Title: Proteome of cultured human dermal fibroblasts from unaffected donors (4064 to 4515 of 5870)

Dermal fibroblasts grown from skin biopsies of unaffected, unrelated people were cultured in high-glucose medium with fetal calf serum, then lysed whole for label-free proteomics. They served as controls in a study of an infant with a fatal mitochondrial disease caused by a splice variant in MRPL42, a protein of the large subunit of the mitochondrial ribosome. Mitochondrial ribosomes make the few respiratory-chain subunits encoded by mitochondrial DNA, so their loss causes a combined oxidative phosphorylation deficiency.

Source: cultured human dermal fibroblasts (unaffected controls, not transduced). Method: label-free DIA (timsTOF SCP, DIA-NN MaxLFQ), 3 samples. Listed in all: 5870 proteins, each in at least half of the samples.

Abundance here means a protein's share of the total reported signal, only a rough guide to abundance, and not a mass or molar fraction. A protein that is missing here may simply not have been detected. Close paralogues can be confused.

Symbol	Name	Share (ppm)	Detected in
ITGA8	Integrin alpha-8	19	3/3
GRIPAP1	GRIP1-associated protein 1	19	3/3
ACOT13	Acyl-coenzyme A thioesterase 13	19	3/3
ATG12	Ubiquitin-like protein ATG12	19	3/3
OTUD4	OTU domain-containing protein 4	19	3/3
ARK2N	Protein ARK2N	19	3/3
COMMD2	COMM domain-containing protein 2	19	3/3
EFEMP1	EGF-containing fibulin-like extracellular matrix protein 1	19	3/3
FASTKD2	FAST kinase domain-containing protein 2, mitochondrial	19	3/3
DHX16	Pre-mRNA-splicing factor ATP-dependent RNA helicase DHX16	19	3/3
ZBTB20	Zinc finger and BTB domain-containing protein 20	19	3/3
PRR16	Protein Largen	19	3/3
ZZEF1	Zinc finger ZZ-type and EF-hand domain-containing protein 1	19	3/3
STAT5B	Signal transducer and activator of transcription 5B	19	3/3
MUL1	Mitochondrial ubiquitin ligase activator of NFKB 1	19	3/3
COL8A2	Collagen alpha-2(VIII) chain	19	2/3
FDPS	Farnesyl pyrophosphate synthase	19	3/3
BAG4	BAG family molecular chaperone regulator 4	19	3/3
MAEA	E3 ubiquitin-protein transferase MAEA	19	3/3
LENG8	Leukocyte receptor cluster member 8	19	3/3
RBBP9	Serine hydrolase RBBP9	19	3/3
MED21	Mediator of RNA polymerase II transcription subunit 21	19	3/3
NID2	Nidogen-2	19	3/3
KIFBP	KIF-binding protein	19	3/3
CIBAR1	CBY1-interacting BAR domain-containing protein 1	19	3/3
TRIR	Telomerase RNA component interacting RNase	19	3/3
BTN3A3	Butyrophilin subfamily 3 member A3	19	3/3
GPSM2	G-protein-signaling modulator 2	19	2/3
DIP2A	Disco-interacting protein 2 homolog A	19	3/3
CLIC2	Chloride intracellular channel protein 2	19	3/3
ERCC4	DNA repair endonuclease XPF	19	3/3
TJP2	Tight junction protein 2	19	3/3
AKT1	RAC-alpha serine/threonine-protein kinase	19	3/3
ACSF3	Malonate--CoA ligase ACSF3, mitochondrial	19	3/3
LAPTM4A	Lysosomal-associated transmembrane protein 4A	19	2/3
DDX10	Probable ATP-dependent RNA helicase DDX10	18	3/3
MTSS2	Protein MTSS 2	18	3/3
CTDSP2	Carboxy-terminal domain RNA polymerase II polypeptide A small phosphatase 2	18	3/3
SHROOM3	Protein Shroom3	18	3/3
ERI3	ERI1 exoribonuclease 3	18	3/3
NOB1	RNA-binding protein NOB1	18	3/3
RCL1	RNA 3'-terminal phosphate cyclase-like protein	18	3/3
TMED8	Protein TMED8	18	3/3
TRIM21	E3 ubiquitin-protein ligase TRIM21	18	3/3
LRP10	Low-density lipoprotein receptor-related protein 10	18	3/3
PUM2	Pumilio homolog 2	18	3/3
MRPS26	Small ribosomal subunit protein mS26	18	3/3
PHF2	Lysine-specific demethylase PHF2	18	3/3
RIOK3	Serine/threonine-protein kinase RIO3	18	3/3
COX19	Cytochrome c oxidase assembly protein COX19	18	3/3
EHMT1	Histone-lysine N-methyltransferase EHMT1	18	3/3
PAK1	Serine/threonine-protein kinase PAK 1	18	3/3
LDB1	LIM domain-binding protein 1	18	3/3
TRAPPC8	Trafficking protein particle complex subunit 8	18	3/3
MRPS15	Small ribosomal subunit protein uS15m	18	3/3
ZFYVE1	Zinc finger FYVE domain-containing protein 1	18	3/3
PSME3IP1	PSME3-interacting protein	18	3/3
SMAD4	Mothers against decapentaplegic homolog 4	18	3/3
VAC14	Protein VAC14 homolog	18	3/3
SEPTIN5	Septin-5	18	3/3
LBR	Delta(14)-sterol reductase LBR	18	3/3
DCP1A	mRNA-decapping enzyme 1A	18	3/3
MTFR1	Mitochondrial fission regulator 1	18	3/3
WRNIP1	ATPase WRNIP1	18	3/3
CACTIN	Splicing factor Cactin	18	3/3
DSE	Dermatan-sulfate epimerase	18	3/3
ARID1A	AT-rich interactive domain-containing protein 1A	18	3/3
RCOR1	REST corepressor 1	18	3/3
GCC1	GRIP and coiled-coil domain-containing protein 1	18	3/3
DCAF1	DDB1- and CUL4-associated factor 1	18	3/3
ADGRA2	Adhesion G protein-coupled receptor A2	18	3/3
PPP6R1	Serine/threonine-protein phosphatase 6 regulatory subunit 1	18	3/3
PXK	PX domain-containing protein kinase-like protein	18	3/3
ENPP2	Autotaxin	18	3/3
SLC35F6	Solute carrier family 35 member F6	18	3/3
STX10	Syntaxin-10	18	3/3
WIZ	Protein Wiz	18	3/3
SNX21	Sorting nexin-21	18	3/3
SEC23B	Protein transport protein Sec23B	18	3/3
FAM171A1	Protein FAM171A1	18	3/3
COMMD8	COMM domain-containing protein 8	18	3/3
SERPING1	Plasma protease C1 inhibitor	18	3/3
PRIM2	DNA primase large subunit	18	3/3
ZNF22	Zinc finger protein 22	18	3/3
NPM3	Nucleoplasmin-3	18	3/3
PRPS2	Ribose-phosphate pyrophosphokinase 2	18	3/3
ABCA8	ABC-type organic anion transporter ABCA8	18	3/3
STON1	Stonin-1	18	3/3
CDC42EP3	Cdc42 effector protein 3	18	3/3
SPRYD3	SPRY domain-containing protein 3	18	3/3
RSBN1	Lysine-specific demethylase 9	18	3/3
FRAS1	Extracellular matrix organizing protein FRAS1	18	3/3
OPLAH	5-oxoprolinase	18	3/3
HMGN5	High mobility group nucleosome-binding domain-containing protein 5	18	3/3
ACTR1B	Beta-centractin	18	3/3
INPPL1	Phosphatidylinositol 3,4,5-trisphosphate 5-phosphatase 2	18	3/3
DMAP1	DNA methyltransferase 1-associated protein 1	18	3/3
IFNGR1	Interferon gamma receptor 1	18	3/3
SIRT3	NAD-dependent protein deacetylase sirtuin-3, mitochondrial	18	3/3
NUDCD3	NudC domain-containing protein 3	18	3/3
VIRMA	Protein virilizer homolog	18	3/3
TGFB1	Transforming growth factor beta-1 proprotein	18	3/3
ALAD	Delta-aminolevulinic acid dehydratase	18	3/3
DARS2	Aspartate--tRNA ligase, mitochondrial	18	3/3
TYMP	Thymidine phosphorylase	18	3/3
UTP20	Small subunit processome component 20 homolog	18	3/3
FAF1	FAS-associated factor 1	18	3/3
MMAB	Corrinoid adenosyltransferase MMAB	18	3/3
TSPAN9	Tetraspanin-9	18	3/3
TUSC3	Dolichyl-diphosphooligosaccharide--protein glycosyltransferase subunit TUSC3	18	3/3
MYL6B	Myosin light chain 6B	18	3/3
RAB43	Ras-related protein Rab-43	18	3/3
LGALS8	Galectin-8	18	3/3
INTS7	Integrator complex subunit 7	18	3/3
ZNF687	Zinc finger protein 687	18	3/3
SHC1	SHC-transforming protein 1	18	3/3
HSPB8	Heat shock protein beta-8	18	3/3
ZNF787	Zinc finger protein 787	18	3/3
RABGGTA	Geranylgeranyl transferase type-2 subunit alpha	18	3/3
TCF20	Transcription factor 20	18	3/3
NAA16	N-alpha-acetyltransferase 16, NatA auxiliary subunit	18	3/3
SUFU	Suppressor of fused homolog	18	3/3
ZNG1F/ZNG1C/ZNG1E/…	Zinc-regulated GTPase metalloprotein activator 1F	18	3/3
C1R	Complement C1r subcomponent	18	3/3
PPP6R2	Serine/threonine-protein phosphatase 6 regulatory subunit 2	18	3/3
PYCARD	Apoptosis-associated speck-like protein containing a CARD	18	3/3
GPX4	Phospholipid hydroperoxide glutathione peroxidase GPX4	18	3/3
DCAF6	DDB1- and CUL4-associated factor 6	18	3/3
OSMR	Oncostatin-M-specific receptor subunit beta	18	3/3
EARS2	Nondiscriminating glutamyl-tRNA synthetase EARS2, mitochondrial	18	3/3
DAB2IP	Disabled homolog 2-interacting protein	18	3/3
RPIA	Ribose-5-phosphate isomerase	18	3/3
PUS7	Pseudouridylate synthase 7 homolog	18	3/3
BPTF	Nucleosome-remodeling factor subunit BPTF	18	3/3
HEPH	Hephaestin	18	3/3
PPFIBP2	Liprin-beta-2	18	3/3
ATG16L1	Autophagy-related protein 16-1	18	3/3
IFT27	Intraflagellar transport protein 27 homolog	18	3/3
PHC3	Polyhomeotic-like protein 3	17	3/3
ARHGAP5	Rho GTPase-activating protein 5	17	3/3
UPF3B	Regulator of nonsense transcripts 3B	17	3/3
PPIF	Peptidyl-prolyl cis-trans isomerase F, mitochondrial	17	3/3
FAM118B	Protein FAM118B	17	3/3
BMP1	Bone morphogenetic protein 1	17	3/3
AP1S2	AP-1 complex subunit sigma-2	17	3/3
ANAPC4	Anaphase-promoting complex subunit 4	17	3/3
RUSF1	RUS family member 1	17	3/3
MOCS2	Molybdopterin synthase catalytic subunit	17	3/3
DKK1	Dickkopf-related protein 1	17	3/3
TRIM3	Tripartite motif-containing protein 3	17	3/3
IQSEC1	IQ motif and SEC7 domain-containing protein 1	17	3/3
PARP9	Protein mono-ADP-ribosyltransferase PARP9	17	3/3
ANKLE2	Ankyrin repeat and LEM domain-containing protein 2	17	3/3
SERPINF1	Pigment epithelium-derived factor	17	3/3
FAR1	Fatty acyl-CoA reductase 1	17	3/3
PDPK1	3-phosphoinositide-dependent protein kinase 1	17	3/3
MINDY3	Ubiquitin carboxyl-terminal hydrolase MINDY-3	17	3/3
CRYZL1	Quinone oxidoreductase-like protein 1	17	3/3
TRADD	Tumor necrosis factor receptor type 1-associated DEATH domain protein	17	3/3
ACSS3	Acyl-CoA synthetase short-chain family member 3, mitochondrial	17	3/3
MPC1	Mitochondrial pyruvate carrier 1	17	3/3
SCO1	Protein SCO1 homolog, mitochondrial	17	3/3
YPEL5	Protein yippee-like 5	17	3/3
ARIH1	E3 ubiquitin-protein ligase ARIH1	17	3/3
HYPK	Huntingtin-interacting protein K	17	3/3
TFB2M	Dimethyladenosine transferase 2, mitochondrial	17	3/3
ZFHX4	Zinc finger homeobox protein 4	17	3/3
RGPD1/RGPD2	RANBP2-like and GRIP domain-containing protein 1	17	2/3
TMEM131	Transmembrane protein 131	17	3/3
ARB2A	Cotranscriptional regulator ARB2A	17	3/3
MDP1	Magnesium-dependent phosphatase 1	17	3/3
AMOTL1	Angiomotin-like protein 1	17	3/3
TBCD	Tubulin-specific chaperone D	17	3/3
SNX7	Sorting nexin-7	17	3/3
MTM1	Myotubularin	17	3/3
MRPS11	Small ribosomal subunit protein uS11m	17	3/3
GTF3C1	General transcription factor 3C polypeptide 1	17	3/3
SMC4	Structural maintenance of chromosomes protein 4	17	3/3
WAC	WW domain-containing adapter protein with coiled-coil	17	3/3
AIFM2	Ferroptosis suppressor protein 1	17	3/3
DCLK1	Serine/threonine-protein kinase DCLK1	17	3/3
SIKE1	Suppressor of IKBKE 1	17	3/3
AASDHPPT	L-aminoadipate-semialdehyde dehydrogenase-phosphopantetheinyl transferase	17	3/3
TNFAIP8	Tumor necrosis factor alpha-induced protein 8	17	3/3
MOCOS	Molybdenum cofactor sulfurase	17	3/3
GTF2H5	General transcription factor IIH subunit 5	17	3/3
VPS37C	Vacuolar protein sorting-associated protein 37C	17	3/3
PSME4	Proteasome activator complex subunit 4	17	3/3
TMEM87B	Transmembrane protein 87B	17	3/3
CEP43	Centrosomal protein 43	17	3/3
ST3GAL1	CMP-N-acetylneuraminate-beta-galactosamide-alpha-2,3-sialyltransferase 1	17	3/3
TPRG1L	Tumor protein p63-regulated gene 1-like protein	17	3/3
MCUR1	Mitochondrial calcium uniporter regulator 1	17	3/3
NT5DC1	5'-nucleotidase domain-containing protein 1	17	3/3
SLC9A9	Sodium/hydrogen exchanger 9	17	2/3
EMILIN2	EMILIN-2	17	3/3
MOV10	Helicase MOV-10	17	3/3
ZNF598	E3 ubiquitin-protein ligase ZNF598	17	3/3
SUPV3L1	ATP-dependent RNA helicase SUPV3L1, mitochondrial	17	3/3
MRPL45	Large ribosomal subunit protein mL45	17	3/3
CD58	Lymphocyte function-associated antigen 3	17	3/3
RNF126	E3 ubiquitin-protein ligase RNF126	17	3/3
ADGRL2	Adhesion G protein-coupled receptor L2	17	3/3
CTDP1	RNA polymerase II subunit A C-terminal domain phosphatase	17	3/3
PCYT2	Ethanolamine-phosphate cytidylyltransferase	17	3/3
RGS10	Regulator of G-protein signaling 10	17	3/3
DNAJB6	DnaJ homolog subfamily B member 6	17	3/3
SLC39A14	Metal cation symporter ZIP14	17	3/3
KCTD9	BTB/POZ domain-containing protein KCTD9	17	3/3
MCM2	DNA replication licensing factor MCM2	17	3/3
RWDD1	RWD domain-containing protein 1	17	3/3
NAALADL2	Inactive N-acetylated-alpha-linked acidic dipeptidase-like protein 2	17	3/3
BPGM	Bisphosphoglycerate mutase	17	3/3
ADAMTS5	A disintegrin and metalloproteinase with thrombospondin motifs 5	17	3/3
VEZT	Vezatin	17	3/3
ADISSP	Adipose-secreted signaling protein	17	3/3
NLGN2	Neuroligin-2	17	3/3
STARD7	StAR-related lipid transfer protein 7, mitochondrial	17	3/3
COG6	Conserved oligomeric Golgi complex subunit 6	17	3/3
SECISBP2L	Selenocysteine insertion sequence-binding protein 2-like	17	3/3
MRPL43	Large ribosomal subunit protein mL43	17	3/3
SETX	Probable helicase senataxin	17	3/3
INTS9	Integrator complex subunit 9	17	3/3
SYNRG	Synergin gamma	17	3/3
PTPRS	Receptor-type tyrosine-protein phosphatase S	17	3/3
BOLA2	BolA-like protein 2	17	3/3
ABT1	Activator of basal transcription 1	17	3/3
VAMP5	Vesicle-associated membrane protein 5	17	3/3
TAPBP	Tapasin	17	3/3
NOL11	Nucleolar protein 11	17	3/3
NEDD1	Protein NEDD1	17	3/3
ESF1	ESF1 homolog	17	3/3
SPNS1	Protein spinster homolog 1	17	3/3
PARP14	Protein mono-ADP-ribosyltransferase PARP14	17	3/3
CDC40	Pre-mRNA-processing factor 17	17	3/3
CHURC1	Protein Churchill	17	3/3
SNX33	Sorting nexin-33	17	3/3
ATXN3	Ataxin-3	17	3/3
DDX19A	ATP-dependent RNA helicase DDX19A	17	3/3
AMDHD2	N-acetylglucosamine-6-phosphate deacetylase	16	3/3
SERAC1	Protein SERAC1	16	3/3
BIN3	Bridging integrator 3	16	3/3
ARHGEF6	Rho guanine nucleotide exchange factor 6	16	3/3
YIF1B	Protein YIF1B	16	3/3
ZFYVE9	Zinc finger FYVE domain-containing protein 9	16	3/3
SMC2	Structural maintenance of chromosomes protein 2	16	3/3
UQCR11	Cytochrome b-c1 complex subunit 10	16	3/3
DIAPH2	Protein diaphanous homolog 2	16	3/3
CBR3	Carbonyl reductase [NADPH] 3	16	3/3
MTMR2	Phosphatidylinositol-3,5-bisphosphate 3-phosphatase MTMR2	16	3/3
HMGCS1	Hydroxymethylglutaryl-CoA synthase, cytoplasmic	16	3/3
TFDP1	Transcription factor Dp-1	16	3/3
LRRC41	Leucine-rich repeat-containing protein 41	16	3/3
HDHD5	Haloacid dehalogenase-like hydrolase domain-containing 5	16	3/3
POLR2J/POLR2J3	DNA-directed RNA polymerase II subunit RPB11-a	16	3/3
ZHX3	Zinc fingers and homeoboxes protein 3	16	3/3
MANBA	Beta-mannosidase	16	3/3
CTIF	CBP80/20-dependent translation initiation factor	16	3/3
WDR7	WD repeat-containing protein 7	16	3/3
ZEB1	Zinc finger E-box-binding homeobox 1	16	3/3
RTF2	Replication termination factor 2	16	3/3
UBL4A	Ubiquitin-like protein 4A	16	3/3
RELCH	RAB11-binding protein RELCH	16	3/3
HPF1	Histone PARylation factor 1	16	3/3
TXNDC15	Thioredoxin domain-containing protein 15	16	3/3
STXBP5	Syntaxin-binding protein 5	16	3/3
FRYL	Protein furry homolog-like	16	3/3
MEIS2	Homeobox protein Meis2	16	3/3
TRIM2	Tripartite motif-containing protein 2	16	3/3
COASY	Bifunctional coenzyme A synthase	16	3/3
LTN1	E3 ubiquitin-protein ligase listerin	16	3/3
NF1	Neurofibromin	16	3/3
SETD2	Histone-lysine N-methyltransferase SETD2	16	3/3
TBC1D2	TBC1 domain family member 2A	16	3/3
PDE1C	Dual specificity calcium/calmodulin-dependent 3',5'-cyclic nucleotide phosphodiesterase 1C	16	3/3
RYBP	RING1 and YY1-binding protein	16	3/3
GGA1	ADP-ribosylation factor-binding protein GGA1	16	3/3
CCNY	Cyclin-Y	16	3/3
TRAPPC2/TRAPPC2B	Trafficking protein particle complex subunit 2	16	3/3
ZNF384	Zinc finger protein 384	16	3/3
SMIM20	Small integral membrane protein 20	16	3/3
WDR70	WD repeat-containing protein 70	16	3/3
RDH13	Retinol dehydrogenase 13	16	3/3
LYN	Tyrosine-protein kinase Lyn	16	3/3
OLFML3	Olfactomedin-like protein 3	16	3/3
DCBLD2	Discoidin, CUB and LCCL domain-containing protein 2	16	3/3
NAA25	N-alpha-acetyltransferase 25, NatB auxiliary subunit	16	3/3
EGLN1	Egl nine homolog 1	16	3/3
TMEM87A	Transmembrane protein 87A	16	3/3
MTR	Methionine synthase	16	3/3
DIPK2A	Divergent protein kinase domain 2A	16	3/3
LARP6	La-related protein 6	16	3/3
RCC1L	RCC1-like G exchanging factor-like protein	16	3/3
PIK3R2	Phosphatidylinositol 3-kinase regulatory subunit beta	16	3/3
NIT1	Deaminated glutathione amidase	16	3/3
CCS	Copper chaperone for superoxide dismutase	16	3/3
GLTP	Glycolipid transfer protein	16	3/3
HINT3	Adenosine 5'-monophosphoramidase HINT3	16	3/3
SERPINB12	Serpin B12	16	2/3
KTI12	Protein KTI12 homolog	16	3/3
TAOK3	Serine/threonine-protein kinase TAO3	16	3/3
CXCL8	Interleukin-8	16	2/3
RELA	Transcription factor p65	16	3/3
RIDA	2-iminobutanoate/2-iminopropanoate deaminase	16	3/3
PTPRJ	Receptor-type tyrosine-protein phosphatase eta	16	3/3
PARL	Presenilin-associated rhomboid-like protein, mitochondrial	16	3/3
TBCEL	Tubulin-specific chaperone cofactor E-like protein	16	3/3
WDR33	pre-mRNA 3' end processing protein WDR33	16	3/3
OSTM1	Osteopetrosis-associated transmembrane protein 1	16	3/3
TRAPPC12	Trafficking protein particle complex subunit 12	16	3/3
ZPR1	Zinc finger protein ZPR1	16	3/3
GMDS	GDP-mannose 4,6 dehydratase	16	3/3
RNGTT	mRNA-capping enzyme	16	3/3
SDHAF2	Succinate dehydrogenase assembly factor 2, mitochondrial	16	3/3
SPG7	Mitochondrial inner membrane m-AAA protease component paraplegin	16	3/3
NMT2	Glycylpeptide N-tetradecanoyltransferase 2	16	3/3
ACTR8	Actin-related protein 8	16	3/3
CACHD1	VWFA and cache domain-containing protein 1	16	3/3
ARL6IP4	ADP-ribosylation factor-like protein 6-interacting protein 4	16	3/3
MAP3K2	Mitogen-activated protein kinase kinase kinase 2	16	3/3
FIG4	Polyphosphoinositide phosphatase	16	3/3
RMC1	Regulator of MON1-CCZ1 complex	16	3/3
BCAT1	Branched-chain-amino-acid aminotransferase, cytosolic	16	3/3
GTF2H1	General transcription factor IIH subunit 1	16	3/3
ANKMY2	Ankyrin repeat and MYND domain-containing protein 2	16	3/3
PHF14	PHD finger protein 14	16	3/3
C19orf53	Leydig cell tumor 10 kDa protein homolog	16	3/3
TMCC1	Transmembrane and coiled-coil domains protein 1	16	3/3
HSP90AA2P	Heat shock protein HSP 90-alpha A2	16	3/3
NCSTN	Nicastrin	16	3/3
STAMBP	STAM-binding protein	16	3/3
DTNBP1	Dysbindin	16	3/3
CHD2	Chromodomain-helicase-DNA-binding protein 2	16	3/3
SRPK2	SRSF protein kinase 2	16	3/3
ARNT	Aryl hydrocarbon receptor nuclear translocator	16	3/3
NT5DC3	5'-nucleotidase domain-containing protein 3	16	3/3
DAD1	Dolichyl-diphosphooligosaccharide--protein glycosyltransferase subunit DAD1	16	3/3
PRXL2C	Peroxiredoxin-like 2C	16	3/3
KLHL22	Kelch-like protein 22	16	3/3
PHYH	Phytanoyl-CoA dioxygenase, peroxisomal	16	3/3
ITPRIP	Inositol 1,4,5-trisphosphate receptor-interacting protein	16	3/3
RNF113A	E3 ubiquitin-protein ligase RNF113A	16	3/3
GTF3C3	General transcription factor 3C polypeptide 3	16	3/3
NUP42	Nucleoporin NUP42	16	3/3
COL4A2	Collagen alpha-2(IV) chain	16	3/3
ABCA1	Phospholipid-transporting ATPase ABCA1	16	3/3
MORC2	ATPase MORC2	16	3/3
SMARCD3	SWI/SNF-related matrix-associated actin-dependent regulator of chromatin subfamily D member 3	16	3/3
GGT5	Glutathione hydrolase 5 proenzyme	16	2/3
HSPA4L	Heat shock 70 kDa protein 4L	16	3/3
MGAT1	Alpha-1,3-mannosyl-glycoprotein 2-beta-N-acetylglucosaminyltransferase	15	3/3
SETD3	Actin-histidine N-methyltransferase	15	3/3
KRT77	Keratin, type II cytoskeletal 1b	15	2/3
PDE4DIP	Myomegalin	15	3/3
SIK3	Serine/threonine-protein kinase SIK3	15	3/3
CREB1	Cyclic AMP-responsive element-binding protein 1	15	3/3
VCAM1	Vascular cell adhesion protein 1	15	2/3
GIT1	ARF GTPase-activating protein GIT1	15	3/3
ARRB1	Beta-arrestin-1	15	3/3
IER3IP1	Immediate early response 3-interacting protein 1	15	3/3
KPNA2	Importin subunit alpha-1	15	3/3
NDUFB7	NADH dehydrogenase [ubiquinone] 1 beta subcomplex subunit 7	15	3/3
PIN4	Peptidyl-prolyl cis-trans isomerase NIMA-interacting 4	15	3/3
RPP38	Ribonuclease P protein subunit p38	15	3/3
NFAT5	Nuclear factor of activated T-cells 5	15	3/3
POLR2L	DNA-directed RNA polymerases I, II, and III subunit RPABC5	15	3/3
MGMT	Methylated-DNA--protein-cysteine methyltransferase	15	3/3
KDM5B	Lysine-specific demethylase 5B	15	3/3
DOK1	Docking protein 1	15	3/3
TRAPPC9	Trafficking protein particle complex subunit 9	15	3/3
PRICKLE2	Prickle-like protein 2	15	3/3
DBR1	Lariat debranching enzyme	15	3/3
SRBD1	S1 RNA-binding domain-containing protein 1	15	3/3
SPG21	Maspardin	15	3/3
CIC	Protein capicua homolog	15	3/3
SETD1A	Histone-lysine N-methyltransferase SETD1A	15	3/3
CDC123	Translation initiation factor eIF2 assembly protein	15	3/3
FYN	Tyrosine-protein kinase Fyn	15	3/3
TM9SF1	Transmembrane 9 superfamily member 1	15	3/3
GBP2	Guanylate-binding protein 2	15	3/3
BRAP	BRCA1-associated protein	15	3/3
MIB1	E3 ubiquitin-protein ligase MIB1	15	3/3
PSPH	Phosphoserine phosphatase	15	3/3
TRPM7	Transient receptor potential cation channel subfamily M member 7	15	3/3
IPO11	Importin-11	15	3/3
MCM3AP	Germinal-center associated nuclear protein	15	3/3
IRAG1	Inositol 1,4,5-triphosphate receptor associated 1	15	3/3
ATP11A	Phospholipid-transporting ATPase IH	15	3/3
XPNPEP3	Xaa-Pro aminopeptidase 3	15	3/3
NUCKS1	Nuclear ubiquitous casein and cyclin-dependent kinase substrate 1	15	3/3
ARHGAP12	Rho GTPase-activating protein 12	15	3/3
C1orf50	Uncharacterized protein C1orf50	15	3/3
BYSL	Bystin	15	3/3
STK38L	Serine/threonine-protein kinase 38-like	15	3/3
PTEN	Phosphatidylinositol 3,4,5-trisphosphate 3-phosphatase and dual-specificity protein phosphatase PTEN	15	3/3
SLC25A22	Mitochondrial glutamate carrier 1	15	3/3
OCRL	Inositol polyphosphate 5-phosphatase OCRL	15	3/3
PEX3	Peroxisomal biogenesis factor 3	15	3/3
CCDC59	Thyroid transcription factor 1-associated protein 26	15	3/3
CASP7	Caspase-7	15	3/3
DSC1	Desmocollin-1	15	3/3
PRPF39	Pre-mRNA-processing factor 39	15	3/3
AUH	Methylglutaconyl-CoA hydratase, mitochondrial	15	3/3
ZNF579	Zinc finger protein 579	15	3/3
POMT2	Protein O-mannosyl-transferase 2	15	3/3
UBQLN4	Ubiquilin-4	15	3/3
CLU	Clusterin	15	3/3
SBNO1	Protein strawberry notch homolog 1	15	3/3
ALKBH5	RNA demethylase ALKBH5	15	3/3
TRAPPC4	Trafficking protein particle complex subunit 4	15	3/3
YTHDC2	3'-5' RNA helicase YTHDC2	15	3/3
CCND1	G1/S-specific cyclin-D1	15	3/3
MICAL3	[F-actin]-monooxygenase MICAL3	15	3/3
CTNNAL1	Alpha-catulin	15	3/3
RAB3IL1	Guanine nucleotide exchange factor for Rab-3A	15	3/3
ZBTB7A	Zinc finger and BTB domain-containing protein 7A	15	3/3
NELFCD	Negative elongation factor C/D	15	3/3
ARID5B	AT-rich interactive domain-containing protein 5B	15	3/3
LIPA	Lysosomal acid lipase/cholesteryl ester hydrolase	15	3/3
ROR1	Inactive tyrosine-protein kinase transmembrane receptor ROR1	15	3/3
MT-ATP6	ATP synthase F(0) complex subunit a	15	3/3
TAPT1	Transmembrane anterior posterior transformation protein 1 homolog	15	3/3
HIVEP2	Transcription factor HIVEP2	15	3/3
SCO2	Protein SCO2 homolog, mitochondrial	15	3/3
PRKCD	Protein kinase C delta type	15	3/3
ABCB7	Iron-sulfur clusters transporter ABCB7, mitochondrial	15	3/3
MEGF6	Multiple epidermal growth factor-like domains protein 6	15	3/3
TLE3	Transducin-like enhancer protein 3	15	3/3
DUS2	tRNA-dihydrouridine(20) synthase [NAD(P)+]-like	15	3/3
STARD3	StAR-related lipid transfer protein 3	15	3/3
GSTT1	Glutathione S-transferase theta-1	15	2/3
HSPA14	Heat shock 70 kDa protein 14	15	3/3
EFNB1	Ephrin-B1	15	3/3
NUDCD2	NudC domain-containing protein 2	15	3/3
RABEP2	Rab GTPase-binding effector protein 2	15	3/3
TEX264	Testis-expressed protein 264	15	3/3
CCNK	Cyclin-K	15	3/3
TENM3	Teneurin-3	15	3/3
DNAJB14	DnaJ homolog subfamily B member 14	15	3/3
ARFRP1	ADP-ribosylation factor-related protein 1	15	3/3
MAN1B1	Endoplasmic reticulum mannosyl-oligosaccharide 1,2-alpha-mannosidase	15	3/3
CHD3	Chromodomain-helicase-DNA-binding protein 3	15	3/3
PNKP	Bifunctional polynucleotide phosphatase/kinase	15	3/3
NOL8	Nucleolar protein 8	15	3/3
ASCC1	Activating signal cointegrator 1 complex subunit 1	15	3/3
RPP30	Ribonuclease P protein subunit p30	15	3/3
COA7	Cytochrome c oxidase assembly factor 7	15	3/3
REV3L	DNA polymerase zeta catalytic subunit	15	3/3
ODAD4	Outer dynein arm-docking complex subunit 4	15	2/3
CCDC88A	Girdin	15	3/3
MED24	Mediator of RNA polymerase II transcription subunit 24	15	3/3
SPATA18	Mitochondria-eating protein	15	3/3